# Pseudomonas aeruginosa PA14_51220 (Probable glycosyl transferase)

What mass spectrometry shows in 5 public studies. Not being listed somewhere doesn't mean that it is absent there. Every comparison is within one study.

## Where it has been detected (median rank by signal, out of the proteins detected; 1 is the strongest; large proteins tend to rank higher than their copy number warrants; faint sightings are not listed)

* cultured cells — no. 1500 of 2500 (4 studies, 950 to 3000)

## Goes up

* nutrient-replete growth vs 48 h nitrogen starvation [Pseudomonas aeruginosa UCBPP-PA14 cells in MOPS minimal medium]: 4.5-fold (n=4)

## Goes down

* 24 h carbon starvation (after nitrogen starvation) vs 48 h nitrogen starvation [Pseudomonas aeruginosa UCBPP-PA14 cells in MOPS minimal medium]: 2.1-fold (n=4)
* 10 h vs 1 h of growth [Pseudomonas aeruginosa PA14 liquid cultures]: 1.6-fold (n=4)